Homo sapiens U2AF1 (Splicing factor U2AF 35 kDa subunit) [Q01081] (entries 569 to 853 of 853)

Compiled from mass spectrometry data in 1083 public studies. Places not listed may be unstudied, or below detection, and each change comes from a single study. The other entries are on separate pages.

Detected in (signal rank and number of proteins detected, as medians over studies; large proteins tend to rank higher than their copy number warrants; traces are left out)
  A673 cells; #2200 of 6300 (1 study)
  pericytes; #2200 of 6500 (1 study)
  ovarian clear cell carcinoma cells; #2100 of 6100 (1 study)
  proximal colon; #1100 of 1600 (1 study)
  hepatocytes; #1700 of 3800 (6 studies, 1400 to 2500)
  MRC-5 cells; #1700 of 3600 (2 studies, 620 to 2700)
  SW480 and SW620 cells; #1700 of 3700 (1 study)
  proximal tubular epithelial cells; #2200 of 6400 (1 study)
  thyroid; #1200 of 1900 (1 study)
  heart; #1800 of 4200 (3 studies, 1400 to 2400)
  luminal progenitor cells; #2200 of 5800 (1 study)
  skin-derived mast cells; #1800 of 4100 (1 study)
  endometrium; #1800 of 4000 (1 study)
  olfactory bulb; #1500 of 2700 (1 study)
  stem cell-derived cardiomyocyte aggregates; #1800 of 4000 (1 study)
  entorhinal cortex; #2000 of 4800 (1 study)
  A549-hACE2 cells; #2400 of 6700 (1 study)
  A549-hACE2 cells (Homo sapiens with Severe acute respiratory syndrome coronavirus 2); #2400 of 6700 (1 study)
  trophoblast stem cells; #1900 of 4400 (1 study)
  stratum corneum; #1700 of 3500 (1 study)
  adipose tissue mast cells; #1600 of 3000 (1 study)
  liver; #2100 of 4800 (13 studies, middle half 1800 to 2600)
  Tig120 fibroblasts; #1800 of 3500 (1 study)
  left ventricle; #2200 of 5000 (5 studies, 750 to 3000)
  bone marrow mesenchymal stem cells; #1900 of 4000 (1 study)
  exocrine pancreas parenchyma; #2400 of 5900 (1 study)
  CA1 region of hippocampus; #2300 of 5300 (1 study)
  Expi293F cells; #1800 of 3400 (1 study)
  neuroepithelial stem cells; #1800 of 3200 (1 study)
  coronary artery smooth muscle cells; #1900 of 3600 (2 studies, 1600 to 2200)
  HCCLM3 cells; #2400 of 5800 (1 study)
  hepatocyte spheroids; #1800 of 3200 (3 studies, 1000 to 2300)
  Hs 578T cells; #2400 of 5800 (1 study)
  MDA-MB-231-LM2 cells; #2400 of 5600 (1 study)
  differentiated neural progenitor cells; #2500 of 5900 (1 study)
  interventricular septum; #2400 of 5400 (1 study)
  sperm; #2700 of 6300 (2 studies, 1000 to 4300)
  femoral artery; #2000 of 3600 (1 study)
  cartilage chondrocytes; #1900 of 3100 (1 study)
  pancreatic stroma; #2500 of 5300 (1 study)
  cerebral cortex; #2600 of 5600 (3 studies, 1900 to 3000)
  RERF-LC-KJ cells; #2000 of 3300 (1 study)
  HepAD38 cells; #2300 of 4400 (1 study)
  synovial membrane; #3000 of 7000 (1 study)
  sensorimotor cortex; #2000 of 3200 (1 study)
  ES-2 cells; #2500 of 4800 (1 study)
  Panc 10.05 cells; #2700 of 5500 (1 study)
  middle temporal gyrus; #2100 of 3200 (1 study)
  hippocampus; #2600 of 5300 (1 study)
  cerebellum; #2300 of 3800 (3 studies, 980 to 2400)
  ABC-1 cells; #2100 of 3300 (1 study)
  perirhinal cortex; #2600 of 4900 (1 study)
  MRC-5 cells (Homo sapiens with Simian adenovirus Y25 with Severe acute respiratory syndrome coronavirus 2); #2900 of 5900 (1 study)
  differentiated neurons; #2100 of 3200 (1 study)
  valve interstitial cells; #3300 of 7600 (1 study)
  left atrium; #2800 of 5300 (1 study)
  OVSAHO cells; #2800 of 5000 (1 study)
  IGROV1 cells; #2800 of 5200 (1 study)
  NIH:OVCAR-3 cells; #2800 of 4900 (1 study)
  right atrium; #2900 of 5300 (1 study)
  HFF cells infected with parasites (Toxoplasma gondii with Homo sapiens); #2500 of 4000 (1 study)
  skeletal muscle; #2800 of 4700 (3 studies, 1200 to 3300)
  CaOV3 cells; #2900 of 5000 (1 study)
  honeycomb cyst airway; #2400 of 3500 (1 study)
  kidney cortex; #3300 of 6200 (1 study)
  2-cell embryo; #3300 of 6100 (1 study)
  bile duct; #2900 of 4600 (1 study)
  LNCaP AI cells; #3500 of 6700 (1 study)
  nasal mucosa; #2700 of 4000 (1 study)
  OKF6/TERT1 cells; #2800 of 4100 (1 study)
  KURAMOCHI cells; #3200 of 5100 (1 study)
  kidney tubulointerstitium; #3800 of 6800 (1 study)
  brain; #3500 of 5700 (2 studies, 2600 to 4300)
  testis; #3700 of 5700 (1 study)
  K029A cells; #4000 of 6600 (1 study)
  white matter; #4100 of 6900 (1 study)

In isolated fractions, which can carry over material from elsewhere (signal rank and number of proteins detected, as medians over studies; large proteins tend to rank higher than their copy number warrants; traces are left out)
  IMR-90 cells, insoluble fraction; #94 of 7300 (1 study)
  HEK293F cells, nucleus; #93 of 5100 (1 study)
  BEAS-2B cells, nucleus; #110 of 3600 (1 study)
  U2OS cells, nucleus; #140 of 3100 (1 study)
  HD-MB03 cells, nucleus; #140 of 2200 (1 study)
  HEK293 cells, nucleoplasm; #200 of 3700 (2 studies, 140 to 270)
  U2OS cells, chromatin; #220 of 3600 (2 studies, 80 to 370)
  KBM-7 cells, chromatin; #220 of 3200 (1 study)
  KE-37 cells, centrosomes; #230 of 3000 (1 study)
  SU-DHL-5 cells, chromatin; #250 of 3400 (1 study)
  foreskin fibroblasts, nucleus; #290 of 4500 (1 study)
  Jurkat cells, nucleus; #190 of 1900 (1 study)
  HEK293 cells, Sarkosyl-soluble fraction; #280 of 3300 (1 study)
  MDA-MB-231 cells, nucleus; #340 of 4600 (1 study)
  MIA PaCa-2 cells, membranes; #280 of 2300 (1 study)
  HEK293 cells, nucleus; #200 of 1200 (1 study)
  HL-60 cells, nucleus; #260 of 1900 (1 study)
  16HBE14o- cells, microvesicles; #370 of 3800 (1 study)
  engineered vascular tissue, ECM-enriched extract (guanidine); #550 of 7800 (1 study)
  HEK293T cells, polyG inclusions; #140 of 520 (1 study)
  H1299 cells, nuclear inclusions; #380 of 3300 (1 study)
  fibroblasts, nucleus (Homo sapiens with Murine respirovirus); #560 of 6600 (1 study)
  AMO-1 cells, cell surface; #400 of 3400 (1 study)
  BLaER1 cells, chromatin; #480 of 4800 (1 study)
  HCT116 cells, nucleus; #410 of 3500 (3 studies, 130 to 540)
  myeloma plasma cells, cell surface; #320 of 2000 (1 study)
  HAP1 cells, nucleus; #350 of 2400 (1 study)
  foreskin fibroblasts, cytoplasm; #560 of 5900 (1 study)
  HEK293T cells, FUS droplets; #360 of 2400 (1 study)
  HEK293F cells, sucrose cushion pellet; #340 of 2000 (1 study)
  RPE1 cells, chromatin; #520 of 4600 (1 study)
  fibroblasts, nucleus; #620 of 6600 (1 study)
  coronary artery endothelial cells, nucleus; #270 of 1200 (1 study)
  SH-SY5Y cells, cell surface; #390 of 2300 (1 study)
  rhabdomyosarcoma cells, membranes; #550 of 4500 (1 study)
  kidney organoids, cellular fraction; #530 of 4100 (1 study)
  16HBE14o- cells, extracellular vesicles; #250 of 830 (1 study)
  U2OS cells, SDS-insoluble fraction; #280 of 1000 (1 study)
  HCT116 cells, cytoplasm; #520 of 3200 (1 study)
  kidney organoids, extracellular matrix; #540 of 3500 (1 study)
  HEK293F cells, cytoplasm; #700 of 5700 (1 study)
  REH cells, nucleus; #340 of 1400 (1 study)
  MM.1S cells, cell surface; #510 of 2900 (1 study)
  NGP cells, plasma membrane; #720 of 5500 (1 study)
  cerebral cortex, microvessels; #810 of 6100 (1 study)
  AC16 cells, extracellular vesicles; #470 of 2000 (1 study)
  vascular smooth muscle cells, extracellular vesicles; #650 of 3900 (1 study)
  frontal cortex, sarkosyl-insoluble fraction; #500 of 2100 (1 study)
  LAPC-4 cells, extracellular vesicles; #820 of 5600 (1 study)
  BV-173 cells, cell surface; #570 of 2500 (1 study)
  BEL-1 cells, cell surface; #560 of 2300 (1 study)
  PC-3 cells, extracellular vesicles; #720 of 3600 (1 study)
  KOPN-8 cells, cell surface; #560 of 2100 (1 study)
  HCT116 cells, mitochondria; #640 of 2700 (1 study)
  16HBE14o- cells, microvesicles (Homo sapiens with Mycobacteroides abscessus); #870 of 4500 (1 study)
  pancreatic cancer cell lines, nucleus; #740 of 2800 (1 study)
  RS4;11 cells, cell surface; #720 of 2600 (1 study)
  HEK293F cells, microsomes; #880 of 3500 (1 study)
  HEK293F cells, cytosol; #800 of 2900 (1 study)
  Jurkat cells, extracellular vesicles; #960 of 4100 (2 studies, 850 to 1100)
  neuroblastoma xenograft, plasma membrane; #1100 of 4500 (1 study)
  A549 cells, early endosomes (Homo sapiens with Influenza A virus); #1400 of 7400 (1 study)
  NCCIT cells, membranes; #980 of 3400 (1 study)
  HCT116 cells, membranes; #1000 of 3800 (1 study)
  engineered vascular tissue, soluble extract; #1500 of 8100 (1 study)
  SK-N-AS cells, plasma membrane; #1100 of 4400 (1 study)
  IMR-90 cells, soluble fraction; #1500 of 7100 (1 study)
  HEK293 cells, mitochondria; #1500 of 7000 (2 studies, 1000 to 2100)
  MDA-MB-231 cells, cytosol; #1200 of 4200 (1 study)
  HEK293 cells, soluble fraction; #1200 of 4300 (1 study)
  glioblastoma cells, mitochondria-associated membranes; #1700 of 7500 (1 study)
  A549 cells, late endosomes (Homo sapiens with Influenza A virus); #1700 of 7200 (1 study)
  IMR-5 cells, plasma membrane; #1300 of 4500 (1 study)
  SK-N-BE(2)-C cells, plasma membrane; #1400 of 4900 (1 study)

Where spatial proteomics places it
  nucleus; U2OS cells, MRC-5 cells, fibroblasts, HEK293 cells, THP-1 cells, iNeurons, CFBE41o- cells
  nucleosol; HCC827 cells, MCF7 cells, NCI-H322 cells

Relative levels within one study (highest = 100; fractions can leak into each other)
  embryonic stem cells 100, embryoid bodies 93, foreskin fibroblasts 50
  KOPN-8 cells cell surface 100, BV-173 cells cell surface 97, BEL-1 cells cell surface 92, REH cells cell surface 79, down to TOM-1 cells cell surface 29
  UT-7 cells 100, THP-1 cells 93, KG-1 cells 84, Kasumi-1 cells 79, down to SET-2 cells 30
  SU.86.86 cells 100, KYSE-270 cells 94, COR-L24 cells 53, TT cells 33
  PNT2 cells membranes 100, SK-BR-3 cells membranes 51, Caco-2 cells membranes 37
  stromal vascular fraction 100, white adipose tissue 53, adipocytes 22
  SW1990 cells 100, MIA PaCa-2 cells 93, AsPC-1 cells 82, HPAC cells 60, down to Panc 10.05 cells 50
  PANC-1 cells 100, PANC-1 and stellate cell co-culture 89, pancreatic stellate cells 45
  fractions of HEK293T cells: whole 100, microsomes 57, SEC61b-positive ER membrane vesicles 22
  fractions of MDA-MB-231 cells: small extracellular vesicles 100, large extracellular vesicles 58, motile vesicles 39, blebbisomes 37

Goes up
  SARS-CoV-2 infection vs mock — primary human brain astrocytes cultured from healthy cortical tissue — 1.4x (n=3)
  HIV-1 and SARS-CoV-2 co-infection vs mock — primary human brain astrocytes cultured from healthy cortical tissue — 1.8x (n=3)
  triple-negative breast tumor vs matched adjacent non-tumor tissue — surgically resected breast tissue from patients with triple-negative breast cancer — 1.9x (n=9)
  colorectal cancer tumor vs adjacent normal tissue — colon tissue from colorectal cancer patients — 1.6x (n=45)
  cortical organoids (IDMA medium) vs undifferentiated iPSCs — 10-week cortical organoids differentiated from human induced pluripotent stem cells vs human induced pluripotent stem cells (UCLiOO017-A-1 line) — quantified only in IDMA organoid (n=3)
  neoplastic parenchyma vs histologically healthy acinar parenchyma — microdissected parenchymal regions of pancreas from pancreatic ductal adenocarcinoma patients — 1.6x (n=9)
  USP18 knockout vs wild type, both treated with IFN — human HAP1 cells — 2x (n=3)
  IFNα2a vs untreated, in USP18 knockout — human HAP1 cells — 1.6x (n=3)
  heat shock vs control — crude chromatin fraction of human HEK293 cells — 1.9x (n=3)
  heat shock followed by recovery vs control — crude chromatin fraction of human HEK293 cells — 1.7x (n=3)
  FAM134A/C double knockout vs wild type — day-12 induced neurons derived from human H9 embryonic stem cells — 1.4x (n=3)
  FAM134A/B/C triple knockout vs wild type — day-12 induced neurons derived from human H9 embryonic stem cells — 2.3x (n=3)
  FAM134A/B/C and TEX264 quadruple knockout vs wild type — day-12 induced neurons derived from human H9 embryonic stem cells — 2.1x (n=3)
  FAM134A/B/C, TEX264 and CCPG1 quintuple knockout vs wild type — day-12 induced neurons derived from human H9 embryonic stem cells — 5x (n=3); this study has 2 more such comparisons
  iPSC 201B7 vs parental dermal fibroblasts — human induced pluripotent stem cells 201B7 vs human dermal fibroblasts HDF1388 in culture — 3.1x (n=3)
  JC polyomavirus infection (day 14) vs mock infection — small extracellular vesicles from the supernatant of human iPSC-derived astrocytes — 4.9x (n=4)
  JC polyomavirus infection (day 21) vs mock infection — small extracellular vesicles from the supernatant of human iPSC-derived astrocytes — 10x (n=4)
  JC polyomavirus infection (day 28) vs mock infection — small extracellular vesicles from the supernatant of human iPSC-derived astrocytes — 5.1x (n=4)
  day 5 vs day 0 of doxycycline-induced NGN3 differentiation — human NGN3-inducible iPSC-derived neurons (NGN3m line) differentiated in culture — 1.6x (n=3)
  day 7 of differentiation vs day 0 iPSCs — human Ff-I01 iPSCs differentiated into hepatocyte-like cells in 2D culture — 1.4x (n=3)
  hepatocellular carcinoma tumor vs adjacent non-tumor tissue — liver tissue from patients with hepatocellular carcinoma — 2.4x (n=124)
  lymphocyte-rich hepatocellular carcinoma vs adjacent normal tissue — formalin-fixed paraffin-embedded liver tissue from patients with hepatocellular carcinoma — 1.6x (n=13)
  hepatocellular carcinoma tumor vs adjacent non-tumorous liver — immune cell-depleted cell pellets (tumor, hepatocyte and stromal cells) from liver tissue of patients with hepatocellular carcinoma — 1.5x (n=29)
  large cell neuroendocrine carcinoma vs adenocarcinoma — early-stage non-small cell lung cancer tumours — 1.4x (n=10)
  IFN-γ (48 h) vs no IFN-γ, both with negative control siRNA — human NCI-H1944 lung adenocarcinoma cells — 1.3x (n=3)
  periprosthetic joint infection vs non-infectious arthroplasty failure — sonicate fluid from arthroplasty components removed at revision surgery from people — 2.5x (n=24)
  oxaliplatin vs untreated, both with scramble siRNA — human SW620 colorectal cancer cells — 1.8x (n=3)
  oxaliplatin vs untreated, both with OGT knockdown — human SW620 colorectal cancer cells — 1.6x (n=3)

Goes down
  dBET6-resistant vs parental — human A1847 ovarian cancer cells — 2.4x (n=4)
  thalidomide-degrader-resistant vs parental — human A1847 ovarian cancer cells — 1.8x (n=4)
  term vs second trimester gestation — extracellular vesicles isolated from human amniotic fluid — 2.7x (n=6)
  5 µM FRB44 vs untreated — patient-derived GNS166 glioma stem cells cultured as adherent neural stem cell cultures — 1.8x (n=4)
  5 µM FRB56 vs untreated — patient-derived GNS166 glioma stem cells cultured as adherent neural stem cell cultures — 1.9x (n=4)
  gefitinib-resistant HCC827/GR vs parental HCC827 — human HCC827 lung adenocarcinoma cells — 1.8x (n=3)
  CSC-enriched spheroids in serum-free 3D culture vs adherent parental cells in serum-containing medium — human HCT116 colorectal cancer cells — 1.5x (n=3)
  day 12 of hepatogenic differentiation vs day 0 undifferentiated — human induced pluripotent stem cells undergoing hepatogenic differentiation — 2.3x (n=4)
  day 12 of HC3X differentiation vs day 0 undifferentiated — human induced pluripotent stem cells undergoing hepatogenic differentiation — 2.9x (n=4)
  day 20 of HC3X differentiation vs day 0 undifferentiated — human induced pluripotent stem cells undergoing hepatogenic differentiation — 2.8x (n=4)
  ionizing radiation-induced senescence vs proliferating cells — human hTERT RPE-1 retinal pigment epithelial cells — 2x (n=4)
  day 60 vs day 5 of maturation, wild type — human iPSC-derived cardiomyocytes — 2.3x (n=3)
  day 60 vs day 5 of maturation, cTnC D65A mutant — human iPSC-derived cardiomyocytes — 2.4x (n=3)
  iPSC-derived endothelial cells (day 21) vs undifferentiated iPSCs — human iPSC-derived endothelial cells vs human induced pluripotent stem cells — 2.1x (n=3)
  day 17 of differentiation vs day 0 — human induced pluripotent stem cells differentiated into keratinocytes in culture — 1.6x (n=5)
  day 10 of neuronal differentiation vs undifferentiated iPSCs — human KOLF2.1J iPSCs differentiated into neurons in culture — 1.5x (n=5)
  day 14 of neuronal differentiation vs undifferentiated iPSCs — human KOLF2.1J iPSCs differentiated into neurons in culture — 1.8x (n=5)
  day 28 of neuronal differentiation vs undifferentiated iPSCs — human KOLF2.1J iPSCs differentiated into neurons in culture — 2.8x (n=5)
  day 21 of differentiation vs day 0 iPSCs — human Ff-I01 iPSCs differentiated into hepatocyte-like cells in 2D culture — 1.5x (n=3)
  MYLIP knockdown vs non-targeting control — lysosomes isolated by Lyso-IP from human K562 CRISPRi cells (total lysosomal extract) — 1.4x (n=3)
  ATP6V1E1 knockdown vs non-targeting control — lysosomes isolated by Lyso-IP from human K562 CRISPRi cells (total lysosomal extract) — 1.9x (n=3)
  PLXNB2 siRNA knockdown vs control siRNA, both as clusters — human MDA-MB-231 breast cancer cells — 1.7x (n=3)
  palbociclib (7 days) vs DMSO, in serum-containing medium — human MDA-MB-231 breast cancer cells — 1.9x (n=2)
  palbociclib (7 days) vs DMSO, serum-free medium for the last 24 h — human MDA-MB-231 breast cancer cells — 1.6x (n=3)
  day 8 vs day 0 of neuronal induction, 2D culture — human ReNcell neural stem cells differentiated into neurons — 1.4x (n=2)
  day 18 vs day 0 of neuronal induction, 2D culture — human ReNcell neural stem cells differentiated into neurons — 1.6x (n=2)
  2 days after wounding vs 1 day after wounding — full-thickness skin biopsies from leg wounds of healthy older adults — 1.3x (n=14)
  500 nM decitabine vs untreated — human SKOV3-IP1 ovarian cancer cells — 2x (n=3)
  temozolomide for 6 days vs untreated — human U251 glioblastoma cells under continuous temozolomide treatment — 2.4x (n=5)
  aging vs control — human WI-38 fibroblast cells — 2.1x

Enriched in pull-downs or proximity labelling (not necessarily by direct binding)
  TCL1A antibody pull-down vs IgG isotype control — immunoprecipitates from human chronic lymphocytic leukemia cells vs immunoprecipitates from human B-cell lysates — 2.7x (n=3)
  modified AMANZI A RNA pull-down vs sense control RNA pull-down — RNA pull-downs from nuclear extract of human cultured cells — 2.1x (n=3)
  AMANZI G RNA pull-down vs sense control RNA pull-down — RNA pull-downs from nuclear extract of human cultured cells — 3.2x (n=3)
  DHX15 pull-down vs control IgG — immunoprecipitates from cultured human cells carrying a control Renilla sgRNA — 2.9x (n=3)
  LNA phosphorothioate SSO pull-down vs beads alone — streptavidin bead pull-downs from lysates of differentiated human KM571 muscle cells — 5.5x (n=3)
  2'MOE phosphorothioate SSO pull-down vs beads alone — streptavidin bead pull-downs from lysates of differentiated human KM571 muscle cells — 6.7x (n=3)
  ADAR1 p150 wild-type bait vs GFP control bait, no interferon — tagged-bait pull-downs from human Flp-In T-REx 293 cells — 5.5x (n=2)
  RNA1.2 sense probe vs antisense probe — lncRNA RAP-MS pull-downs from human foreskin fibroblasts lytically infected with HCMV Toledo — quantified only in RNA1.2 sense (n=2)
  RNA4.9 sense probe vs antisense probe — lncRNA RAP-MS pull-downs from human foreskin fibroblasts lytically infected with HCMV Toledo — quantified only in RNA4.9 sense (n=2)
  DDX5 IP vs IgG IP, mock-infected — anti-DDX5 immunoprecipitates from human HCT116 cells — quantified only in Mock DDX5 (n=2)
  DDX5 IP vs IgG IP, SINV-infected — anti-DDX5 immunoprecipitates from human HCT116 cells — quantified only in SINV DDX5 (n=3)
  ZCCHC4-GFP pull-down vs GFP alone — anti-GFP pull-downs from human HEK293 cells expressing ZCCHC4-GFP vs anti-GFP pull-downs from human HEK293 cells expressing GFP — 2.8x (n=6)
  full-length RNPS1-TurboID vs NLS-TurboID control — streptavidin pull-downs of biotinylated proteins from human HEK293 Flp-In T-REx cells expressing FLAG-TurboID constructs — quantified only in RNPS1 full-length (n=4)
  RNPS1 RRM-TurboID vs NLS-TurboID control — streptavidin pull-downs of biotinylated proteins from human HEK293 Flp-In T-REx cells expressing FLAG-TurboID constructs — quantified only in RNPS1 RRM (n=4)
  full-length RNPS1-UltraID vs NLS-UltraID control — streptavidin pull-downs of biotinylated proteins from human HEK293 Flp-In T-REx cells expressing Myc-UltraID constructs — 10x (n=4)
  wild-type GATAD1 pull-down vs non-induced control — anti-FLAG pull-downs from human Flp-In T-REx HEK-293 cells expressing BirA-FLAG-GATAD1 — 2.3x (n=3)
  GATAD1 S102P pull-down vs non-induced control — anti-FLAG pull-downs from human Flp-In T-REx HEK-293 cells expressing BirA-FLAG-GATAD1 — 2.1x (n=3)
  GATAD1 S102A pull-down vs non-induced control — anti-FLAG pull-downs from human Flp-In T-REx HEK-293 cells expressing BirA-FLAG-GATAD1 — 2.2x (n=3)
  ADAR1 p150 wild-type bait vs GFP bait, interferon-treated — pull-downs from human Flp-In T-REx 293 cells expressing tagged GFP or ADAR1 — quantified only in p150 WT interferon (n=3)
  AMP-Rlig1 pull-down vs bead control, menadione-treated cells — pull-downs with recombinant AMP-Rlig1 from lysates of human HEK293 Rlig1-knockout cells vs pull-downs with beads alone from lysates of human HEK293 Rlig1-knockout cells — 5.2x (n=3)
  K57A-Rlig1 pull-down vs bead control, menadione-treated cells — pull-downs with recombinant K57A-Rlig1 from lysates of human HEK293 Rlig1-knockout cells vs pull-downs with beads alone from lysates of human HEK293 Rlig1-knockout cells — 2.8x (n=3)
  single-stranded DNA oligomer 034 pull-down vs beads only — lysates of interferon-treated, differentiated HBV-replicating HepG2H1.3 cells, pulled down with streptavidin beads — 2.4x (n=4)
  single-stranded DNA oligomer 035 pull-down vs beads only — lysates of interferon-treated, differentiated HBV-replicating HepG2H1.3 cells, pulled down with streptavidin beads — 2.9x (n=4)
  anti-menin IP vs beads without antibody — anti-menin immunoprecipitation from human Hs 578T cells — 2.1x (n=3)
  GFP-WDFY2 pull-down vs GFP alone — GFP-Trap pull-downs from human hTERT-RPE1 cells stably expressing GFP-WDFY2 vs GFP-Trap pull-downs from human hTERT-RPE1 cells stably expressing GFP — 9.5x (n=3)
  hydroxylamine-treated vs no-hydroxylamine control, oleic acid-treated cells — acyl-biotin exchange pull-downs from human umbilical vein endothelial cells (HUVEC) — quantified only in OA +HA (n=2)
  MYB ChIP vs IgG ChIP, both DMSO-treated — ChIP pull-downs of crosslinked chromatin from human Jurkat cells — 3.3x (n=4)
  ERα-Flag BAR without doxycycline vs with doxycycline (ERα-Flag silenced) — anti-Flag BAR pull-downs from human MCF7-Tet-Off cells with inducible ERα-Flag — 8x (n=3)
  ERα pull-down vs IgG, both DMSO-treated — RIME pull-downs from human MCF-7 cells — 2.7x (n=4)
  ERα pull-down vs IgG, both dTRIM24-treated — RIME pull-downs from human MCF-7 cells — 4.6x (n=4)
  anti-ER pull-down vs rabbit IgG, both DMSO-treated — RIME pull-downs from human MCF7 cells — 3.3x (n=4)
  anti-ER pull-down vs rabbit IgG, both Nutlin-treated — RIME pull-downs from human MCF7 cells — 2.8x (n=4)
  anti-PCGF6 pull-down vs rabbit IgG, DMSO-treated cells — RIME pull-downs from human OCI-Ly7 lymphoma cells — 2.2x (n=4)
  vA-202 lncRNA pull-down vs beads-only control — streptavidin bead pull-downs from human ovarian cancer epithelial cell lysate — 21x (n=3)
  CDIPTOSP RNA pull-down vs control pull-down — RNA pull-downs from human SKOV3 ovarian cancer cell lysate — 3.7x (n=2)
  poly(I:C) vs poly(C) — nucleic acid affinity pull-downs from lysates of human THP-1 cells — 6.3x (n=4)
  CDK11 pull-down vs rabbit IgG, OTS964-treated cells — pull-downs from nuclear and chromatin lysates of human THP-1 cells — quantified only in CDK11 OTS964 (n=3)

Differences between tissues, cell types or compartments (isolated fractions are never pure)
  primary adipocytes vs stromal vascular fraction — Homo sapiens — 4.4x lower (n=7)
  nucleus vs cytosol, resting cells — Homo sapiens CD4+ T cells — 5.8x higher (n=3)
  isolated cerebral vessels vs bulk cortical tissue — cortical brain tissue of healthy adult humans — 3.2x higher (n=4)
  nucleus vs cytoplasm in mock-infected cells — Homo sapiens cultured cells — 17x higher (n=4)
  cultured fibroblasts vs cultured keratinocytes — Homo sapiens — 4.5x lower (n=5)
  fibroblasts vs iPSCs — Homo sapiens — 1.3x lower (n=3)
  foreskin fibroblasts vs H9 embryonic stem cells — Homo sapiens — 2x lower (n=3)
  foreskin fibroblasts vs HS980 embryonic stem cells — Homo sapiens — 1.4x lower (n=3)
  nuclear vs cytoplasmic fraction, mock-infected — Homo sapiens foreskin fibroblasts — 2.6x higher (n=3)
  nuclear fraction vs cytoplasmic fraction — Homo sapiens HEK293F cells — 9.2x higher (n=4)
  microsomes vs cell lysate — human HEK293T cells expressing cleavable epitope-tagged REEP5 — 1.3x lower (n=3)
  microsomes vs cell lysate — human HEK293T cells expressing cleavable epitope-tagged SEC61b — 1.6x lower (n=3)
  HUVECs vs iPSCs — Homo sapiens — 2x lower (n=3)
  neurites vs somata, wild-type ZNF804A — Homo sapiens iPSC-derived cortical neurons — 3.5x lower (n=5)
  100,000 g pellet vs 10,000 g pellet — extracellular vesicles from conditioned medium of human Jurkat cells — 5.1x lower (n=3)
  CD44-negative GLAST-negative oligodendrocyte-like cells vs CD44-positive GLAST-positive astrocyte-like cells — sorted cells of the IDH1-mutant astrocytoma-derived line LGG275 after growth factor withdrawal — 1.6x higher (n=3)
  MoVes vs small EVs — extracellular vesicles from human MDA-MB-231 breast cancer cells — 2.5x lower (n=3)
  monocytes vs CD8+ T cells — Homo sapiens — 1.6x higher (n=4)
  PC3 vs 22RV1 cells, both vehicle controls in full medium — Homo sapiens — 2.2x higher (n=2)
  skull vs vertebra — Homo sapiens — 1.8x lower (n=15)
  whole adipose tissue vs stromal vascular fraction — Homo sapiens — 1.8x lower (n=7)

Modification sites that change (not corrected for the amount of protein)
  K13 acetylation (Q01081): HDAC3 knockout with catalytically inactive HDAC3 vs wild type — human HAP1 cells — 1.6x higher (n=3)
  K15 acetylation (Q01081): HDAC3 knockout with catalytically inactive HDAC3 vs wild type — human HAP1 cells — 1.5x higher (n=3)
  K175 acetylation (Q01081): HDAC3 knockout with catalytically inactive HDAC3 vs wild type — human HAP1 cells — 1.4x higher (n=3)
  S59 phosphorylation (Q01081): MRTX1257 (24 h) vs DMSO — human MIA PaCa-2 pancreatic cancer cells — 3.7x higher (n=4)
  S61 phosphorylation (P0DN76): 30 min anti-IgM stimulation vs unstimulated, both with DMSO solvent — human BL-2 Burkitt lymphoma cells — 5.6x higher (n=2)
  S61 phosphorylation (Q01081): 10% serum (10 min) vs untreated — human HaCaT cells — 2x higher (n=4)
  S61 phosphorylation (Q01081): MRTX1257 (24 h) vs DMSO — human MIA PaCa-2 pancreatic cancer cells — 2.8x higher (n=4)